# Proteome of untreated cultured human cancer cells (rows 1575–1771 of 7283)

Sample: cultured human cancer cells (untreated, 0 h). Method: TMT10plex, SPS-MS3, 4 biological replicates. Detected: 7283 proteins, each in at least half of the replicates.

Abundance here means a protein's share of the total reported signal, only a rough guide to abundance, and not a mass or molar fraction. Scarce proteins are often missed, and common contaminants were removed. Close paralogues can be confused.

NXF1 (Nuclear RNA export factor 1) [Q9UBU9]: 0.012%; INTS13 (Integrator complex subunit 13) [Q9NVM9]: 0.012%; WASH3P/WASH2P/WASHC1 (Putative WAS protein family homolog 3) [C4AMC7]: 0.012%; EDC4 (Enhancer of mRNA-decapping protein 4) [Q6P2E9]: 0.012%; RPS29 (Small ribosomal subunit protein uS14) [P62273]: 0.012%; MRPL24 (Large ribosomal subunit protein uL24m) [Q96A35]: 0.012%; NACA (Nascent polypeptide-associated complex subunit alpha, muscle-specific form) [E9PAV3]: 0.012%; SLC25A3 (Solute carrier family 25 member 3) [Q00325]: 0.012%; THOC3 (THO complex subunit 3) [Q96J01]: 0.012%; CKAP2 (Cytoskeleton-associated protein 2) [Q8WWK9]: 0.012%; ANXA11 (Annexin A11) [P50995]: 0.012%; POLR1E (DNA-directed RNA polymerase I subunit RPA49) [Q9GZS1]: 0.012%; PWP1 (Periodic tryptophan protein 1 homolog) [Q13610]: 0.012%; MMAB (Corrinoid adenosyltransferase MMAB) [Q96EY8]: 0.012%; SKIC3 (Superkiller complex protein 3) [Q6PGP7]: 0.012%; TBX2 (T-box transcription factor TBX2) [Q13207]: 0.012%; RCOR3 (REST corepressor 3) [Q9P2K3]: 0.012%; KIF22 (Kinesin-like protein KIF22) [Q14807]: 0.012%; MYL6B (Myosin light chain 6B) [P14649]: 0.012%; NDUFAF4 (NADH dehydrogenase [ubiquinone] 1 alpha subcomplex assembly factor 4) [Q9P032]: 0.012%; ARHGEF40 (Rho guanine nucleotide exchange factor 40) [Q8TER5]: 0.012%; OPTN (Optineurin) [Q96CV9]: 0.012%; DBT (Lipoamide acyltransferase component of branched-chain alpha-keto acid dehydrogenase complex, mitochondrial) [P11182]: 0.012%; SLC25A11 (Mitochondrial 2-oxoglutarate/malate carrier protein) [Q02978]: 0.012%; SATB1 (DNA-binding protein SATB1) [Q01826]: 0.012%; RFK (Riboflavin kinase) [Q969G6]: 0.012%; G6PD (Glucose-6-phosphate 1-dehydrogenase) [P11413]: 0.012%.
NFKB2 (Nuclear factor NF-kappa-B p100 subunit) [Q00653]: 0.012%; HMGB3 (High mobility group protein B3) [O15347]: 0.012%; STK3 (Serine/threonine-protein kinase 3) [Q13188]: 0.012%; DDX52 (Probable ATP-dependent RNA helicase DDX52) [Q9Y2R4]: 0.012%; MRPS23 (Small ribosomal subunit protein mS23) [Q9Y3D9]: 0.012%; FIP1L1 [A0A0B4J203]: 0.012%; DLG1 (Disks large homolog 1) [Q12959]: 0.012%; NPC2 (NPC intracellular cholesterol transporter 2) [P61916]: 0.012%; PDZD11 (PDZ domain-containing protein 11) [Q5EBL8]: 0.012%; B4DLN1 (Mitochondrial dicarboxylate carrier): 0.012%; FTSJ3 (pre-rRNA 2'-O-ribose RNA methyltransferase FTSJ3) [Q8IY81]: 0.012%; COPE (Coatomer subunit epsilon) [O14579]: 0.012%; PRRC1 (Protein PRRC1) [Q96M27]: 0.012%; MOCS3 (Adenylyltransferase and sulfurtransferase MOCS3) [O95396]: 0.012%; GORASP2 (Golgi reassembly-stacking protein 2) [Q9H8Y8]: 0.012%; PGAM5 (Serine/threonine-protein phosphatase PGAM5, mitochondrial) [Q96HS1]: 0.012%; POLR1B (DNA-directed RNA polymerase I subunit RPA2) [Q9H9Y6]: 0.012%; ATP5PB (ATP synthase peripheral stalk subunit b, mitochondrial) [P24539]: 0.012%; FUNDC2 (FUN14 domain-containing protein 2) [Q9BWH2]: 0.012%; TERF2IP (Telomeric repeat-binding factor 2-interacting protein 1) [Q9NYB0]: 0.012%; PRKRA (Interferon-inducible double-stranded RNA-dependent protein kinase activator A) [O75569]: 0.012%; KRI1 (Protein KRI1 homolog) [Q8N9T8]: 0.012%; EIF4E (Eukaryotic translation initiation factor 4E) [P06730]: 0.012%; TMOD3 (Tropomodulin-3) [Q9NYL9]: 0.012%; SLC20A2 (Sodium-dependent phosphate transporter 2) [Q08357]: 0.012%; TRMT2A (tRNA (uracil-5-)-methyltransferase homolog A) [Q8IZ69]: 0.012%; TRMT1L (tRNA (guanine(27)-N(2))-dimethyltransferase) [Q7Z2T5]: 0.012%.
BPHL (Serine hydrolase BPHL) [Q86WA6]: 0.012%; NBN (Nibrin) [O60934]: 0.012%; BTF3L4 (Transcription factor BTF3 homolog 4) [Q96K17]: 0.012%; RTF2 (Replication termination factor 2) [Q9BY42]: 0.012%; CEP131 (Centrosomal protein of 131 kDa) [Q9UPN4]: 0.012%; ARFGAP3 (ADP-ribosylation factor GTPase-activating protein 3) [Q9NP61]: 0.012%; AKAP9 (A-kinase anchor protein 9) [Q99996]: 0.012%; EIF3L (Eukaryotic translation initiation factor 3 subunit L) [Q9Y262]: 0.012%; GPRIN3 (G protein-regulated inducer of neurite outgrowth 3) [Q6ZVF9]: 0.012%; ACOT7 (Cytosolic acyl coenzyme A thioester hydrolase) [O00154]: 0.012%; SF3A2 (Splicing factor 3A subunit 2) [Q15428]: 0.012%; MSTO1 (Protein misato homolog 1) [Q9BUK6]: 0.012%; PPM1A (Protein phosphatase 1A) [P35813]: 0.012%; SORBS3 (Vinexin) [O60504]: 0.012%; CYRIB (CYFIP-related Rac1 interactor B) [Q9NUQ9]: 0.012%; ILKAP (Integrin-linked kinase-associated serine/threonine phosphatase 2C) [Q9H0C8]: 0.012%; ARPC3 (Actin-related protein 2/3 complex subunit 3) [O15145]: 0.012%; LMAN1 (Protein ERGIC-53) [P49257]: 0.012%; CHD2 (Chromodomain-helicase-DNA-binding protein 2) [O14647]: 0.012%; EHBP1L1 (EH domain-binding protein 1-like protein 1) [Q8N3D4]: 0.012%; PEX14 (Peroxisomal membrane protein PEX14) [O75381]: 0.012%; TTC1 (Tetratricopeptide repeat protein 1) [Q99614]: 0.012%; PRIM1 (DNA primase small subunit) [P49642]: 0.012%; TUT1 (Speckle targeted PIP5K1A-regulated poly(A) polymerase) [Q9H6E5]: 0.012%; MRI1 (Methylthioribose-1-phosphate isomerase) [Q9BV20]: 0.012%; FAH (Fumarylacetoacetase) [P16930]: 0.012%; USP8 (Ubiquitin carboxyl-terminal hydrolase 8) [P40818]: 0.012%.
AATF (Protein AATF) [Q9NY61]: 0.012%; YTHDC2 (3'-5' RNA helicase YTHDC2) [Q9H6S0]: 0.012%; FAM171B (Protein FAM171B) [Q6P995]: 0.012%; RAB8A (Ras-related protein Rab-8A) [P61006]: 0.012%; EEFSEC (Selenocysteine-specific elongation factor) [P57772]: 0.012%; EMD (Emerin) [P50402]: 0.012%; NUDT21 (Cleavage and polyadenylation specificity factor subunit 5) [O43809]: 0.012%; NAPG (Gamma-soluble NSF attachment protein) [Q99747]: 0.012%; IPO9 (Importin-9) [Q96P70]: 0.012%; MRPS11 (Small ribosomal subunit protein uS11m) [P82912]: 0.012%; AK3 (GTP:AMP phosphotransferase AK3, mitochondrial) [Q9UIJ7]: 0.012%; XAB2 (Pre-mRNA-splicing factor SYF1) [Q9HCS7]: 0.012%; ADSL (Adenylosuccinate lyase) [P30566]: 0.012%; CENPV (Centromere protein V) [Q7Z7K6]: 0.011%; ACBD6 (Acyl-CoA-binding domain-containing protein 6) [Q9BR61]: 0.011%; PBDC1 (Protein PBDC1) [Q9BVG4]: 0.011%; RHEB (GTP-binding protein Rheb) [Q15382]: 0.011%; RNH1 (Ribonuclease inhibitor) [P13489]: 0.011%; PLCG1 (1-phosphatidylinositol 4,5-bisphosphate phosphodiesterase gamma-1) [P19174]: 0.011%; SRGAP2 (SLIT-ROBO Rho GTPase-activating protein 2) [O75044]: 0.011%; CFL2 (Cofilin-2) [Q9Y281]: 0.011%; VPS4B (Vacuolar protein sorting-associated protein 4B) [O75351]: 0.011%; BANF1 (Barrier-to-autointegration factor) [O75531]: 0.011%; H0YC42 (Tumor protein D52): 0.011%; NOL9 (Polynucleotide 5'-hydroxyl-kinase NOL9) [Q5SY16]: 0.011%; BZW2 (eIF5-mimic protein 1) [Q9Y6E2]: 0.011%; CREBBP (CREB-binding protein) [Q92793]: 0.011%.
AARSD1 (Alanyl-tRNA editing protein Aarsd1) [Q9BTE6]: 0.011%; SNX5 (Sorting nexin-5) [Q9Y5X3]: 0.011%; PRPS1 (Ribose-phosphate pyrophosphokinase 1) [P60891]: 0.011%; SF3B4 (Splicing factor 3B subunit 4) [Q15427]: 0.011%; RRP36 (Ribosomal RNA processing protein 36 homolog) [Q96EU6]: 0.011%; RABEP2 (Rab GTPase-binding effector protein 2) [Q9H5N1]: 0.011%; IDH3G (Isocitrate dehydrogenase [NAD] subunit gamma, mitochondrial) [P51553]: 0.011%; PHF5A (PHD finger-like domain-containing protein 5A) [Q7RTV0]: 0.011%; GLYR1 (Cytokine-like nuclear factor N-PAC) [Q49A26]: 0.011%; TPX2 (Targeting protein for Xklp2) [Q9ULW0]: 0.011%; TASOR (Protein TASOR) [Q9UK61]: 0.011%; ATP5PO (ATP synthase peripheral stalk subunit OSCP, mitochondrial) [P48047]: 0.011%; LYPLA1 (Acyl-protein thioesterase 1) [O75608]: 0.011%; WASL (Actin nucleation-promoting factor WASL) [O00401]: 0.011%; GFM2 (Ribosome-releasing factor 2, mitochondrial) [Q969S9]: 0.011%; TUBB6 (Tubulin beta-6 chain) [Q9BUF5]: 0.011%; CSNK1A1/CSNK1A1L (Casein kinase I isoform alpha) [P48729]: 0.011%; COPS2 (COP9 signalosome complex subunit 2) [P61201]: 0.011%; EIF4ENIF1 (Eukaryotic translation initiation factor 4E transporter) [Q9NRA8]: 0.011%; CSTF3 (Cleavage stimulation factor subunit 3) [Q12996]: 0.011%; CWC22 (Pre-mRNA-splicing factor CWC22 homolog) [Q9HCG8]: 0.011%; GSR (Glutathione reductase, mitochondrial) [P00390]: 0.011%; SP3 (Transcription factor Sp3) [Q02447]: 0.011%; SF1 (Splicing factor 1) [Q15637]: 0.011%; PHF14 (PHD finger protein 14) [O94880]: 0.011%; PTPA (Serine/threonine-protein phosphatase 2A activator) [Q15257]: 0.011%; GBA1 (Lysosomal acid glucosylceramidase) [P04062]: 0.011%.
JPT1 (Jupiter microtubule associated homolog 1) [Q9UK76]: 0.011%; EIF1AD (Probable RNA-binding protein EIF1AD) [Q8N9N8]: 0.011%; CLASP1 (CLIP-associating protein 1) [Q7Z460]: 0.011%; PPM1B (Protein phosphatase 1B) [O75688]: 0.011%; FARSA (Phenylalanine--tRNA ligase alpha subunit) [Q9Y285]: 0.011%; GNL2 (Nucleolar GTP-binding protein 2) [Q13823]: 0.011%; LSG1 (Large subunit GTPase 1 homolog) [Q9H089]: 0.011%; POM121 (Nuclear envelope pore membrane protein POM 121) [Q96HA1]: 0.011%; LAMTOR1 (Ragulator complex protein LAMTOR1) [Q6IAA8]: 0.011%; IPO7 (Importin-7) [O95373]: 0.011%; ELAC2 (Zinc phosphodiesterase ELAC protein 2) [Q9BQ52]: 0.011%; CCDC124 (Coiled-coil domain-containing protein 124) [Q96CT7]: 0.011%; NOP16 (Nucleolar protein 16) [Q9Y3C1]: 0.011%; CYFIP1 (Cytoplasmic FMR1-interacting protein 1) [Q7L576]: 0.011%; FDPS (Farnesyl pyrophosphate synthase) [P14324]: 0.011%; NGDN (Neuroguidin) [Q8NEJ9]: 0.011%; LSM4 (U6 snRNA-associated Sm-like protein LSm4) [Q9Y4Z0]: 0.011%; SSU72 (RNA polymerase II subunit A C-terminal domain phosphatase SSU72) [Q9NP77]: 0.011%; RAE1 (mRNA export factor RAE1) [P78406]: 0.011%; RRP1 (Ribosomal RNA processing protein 1 homolog A) [P56182]: 0.011%; PDE12 (2',5'-phosphodiesterase 12) [Q6L8Q7]: 0.011%; RANBP3 (Ran-binding protein 3) [Q9H6Z4]: 0.011%; NOL11 (Nucleolar protein 11) [Q9H8H0]: 0.011%; APOE (Apolipoprotein E) [P02649]: 0.011%; GOLGA5 (Golgin subfamily A member 5) [Q8TBA6]: 0.011%; STAT1 (Signal transducer and activator of transcription 1-alpha/beta) [P42224]: 0.011%; YTHDF1 (YTH domain-containing family protein 1) [Q9BYJ9]: 0.011%.
METTL16 (RNA N(6)-adenosine-methyltransferase METTL16) [Q86W50]: 0.011%; MYL12A/MYL12B (Myosin regulatory light chain 12A) [P19105]: 0.011%; RIOK1 (Serine/threonine-protein kinase RIO1) [Q9BRS2]: 0.011%; SLIRP (SRA stem-loop-interacting RNA-binding protein, mitochondrial) [Q9GZT3]: 0.011%; GRN (Progranulin) [P28799]: 0.011%; ZW10 (Centromere/kinetochore protein zw10 homolog) [O43264]: 0.011%; TRPC1/GRIN2D/RALGAPB (Short transient receptor potential channel 1) [P48995]: 0.011%; HMOX2 (Heme oxygenase 2) [P30519]: 0.011%; RNASEH2A (Ribonuclease H2 subunit A) [O75792]: 0.011%; FKBP1A (Peptidyl-prolyl cis-trans isomerase FKBP1A) [P62942]: 0.011%; DNTTIP2 (Deoxynucleotidyltransferase terminal-interacting protein 2) [Q5QJE6]: 0.011%; NCAPH (Condensin complex subunit 2) [Q15003]: 0.011%; SLC4A1AP (Kanadaptin) [Q9BWU0]: 0.011%; TOMM70 (Mitochondrial import receptor subunit TOM70) [O94826]: 0.011%; KIF23 (Kinesin-like protein KIF23) [Q02241]: 0.011%; SRSF10 (Serine/arginine-rich splicing factor 10) [O75494]: 0.011%; THUMPD1 (THUMP domain-containing protein 1) [Q9NXG2]: 0.011%; DNM1 (Dynamin-1) [Q05193]: 0.011%; SKP1 (S-phase kinase-associated protein 1) [P63208]: 0.011%; ATAD1 (Outer mitochondrial transmembrane helix translocase) [Q8NBU5]: 0.011%; DENND4C (DENN domain-containing protein 4C) [Q5VZ89]: 0.011%; SNTB2 (Beta-2-syntrophin) [Q13425]: 0.011%; HAX1 (HCLS1-associated protein X-1) [O00165]: 0.011%; PGRMC2 (Membrane-associated progesterone receptor component 2) [O15173]: 0.011%; PSMD7 (26S proteasome non-ATPase regulatory subunit 7) [P51665]: 0.011%; WDR5 (WD repeat-containing protein 5) [P61964]: 0.011%; THOC1 (THO complex subunit 1) [Q96FV9]: 0.011%.
ALYREF (THO complex subunit 4) [Q86V81]: 0.011%; YAP1 (Transcriptional coactivator YAP1) [P46937]: 0.011%; HIP1 (Huntingtin-interacting protein 1) [O00291]: 0.011%; BCL9 (B-cell CLL/lymphoma 9 protein) [O00512]: 0.011%; TAX1BP1 (Tax1-binding protein 1) [Q86VP1]: 0.011%; DDX55 (ATP-dependent RNA helicase DDX55) [Q8NHQ9]: 0.011%; METAP1 (Methionine aminopeptidase 1) [P53582]: 0.011%; ATP5IF1 (ATPase inhibitor, mitochondrial) [Q9UII2]: 0.011%.